3-Methoxytyramine sulfate

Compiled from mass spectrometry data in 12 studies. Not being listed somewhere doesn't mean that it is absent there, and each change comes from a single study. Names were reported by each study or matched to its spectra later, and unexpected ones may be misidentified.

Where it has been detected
- blood plasma (Homo sapiens)  7 studies
- blood serum (Homo sapiens)  2 studies
- urine (Homo sapiens)  2 studies
- blood serum (Homo sapiens with Plasmodium falciparum)  1 study
- liver (Homo sapiens)  1 study
- cerebrospinal fluid (Homo sapiens)  1 study